Glycine max GLYMA_07G206200 – Mitogen-activated protein kinase [I1KLU0]

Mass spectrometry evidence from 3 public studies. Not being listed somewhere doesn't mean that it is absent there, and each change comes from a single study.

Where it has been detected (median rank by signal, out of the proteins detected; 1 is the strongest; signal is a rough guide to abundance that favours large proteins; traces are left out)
• leaf	#1300 of 1900 (1 study)
• radicle	#1800 of 3100 (1 study)

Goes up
• flooding (2 days) vs non-flooded, in wild type [roots including hypocotyl of 4-day-old soybean seedlings, cultivar Enrei]: quantified only in WT flooded (n=3)

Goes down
• flooding (2 days) vs non-flooded, in mutant line [roots including hypocotyl of 4-day-old soybean seedlings, flooding-tolerant mutant line]: quantified only in Mutant control (n=3)